== Fructose-bisphosphate aldolase (VIT_01s0011g04350) in Vitis vinifera [F6HFL6] ==

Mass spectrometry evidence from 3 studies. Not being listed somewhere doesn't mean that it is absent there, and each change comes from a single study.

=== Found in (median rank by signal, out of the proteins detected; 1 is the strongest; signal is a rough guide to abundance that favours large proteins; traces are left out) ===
* berry mesocarp; no. 61 of 1400 (1 study)
* leaf petiole (Vitis vinifera with Grapevine red blotch virus); no. 180 of 4000 (1 study)
* leaf petiole; no. 230 of 3900 (1 study)
* berry skin; no. 130 of 1000 (1 study)
* berry skin (Vitis vinifera with Vitis berlandieri with Vitis riparia); no. 150 of 1000 (1 study)
* berry skin (Vitis vinifera with Vitis labrusca); no. 200 of 820 (1 study)
* leaf (Vitis vinifera with Grapevine red blotch virus); no. 540 of 3000 (1 study)
* leaf; no. 570 of 2900 (1 study)
* young leaf (Vitis vinifera with Grapevine red blotch virus); no. 540 of 2400 (1 study)
* young leaf; no. 540 of 2400 (1 study)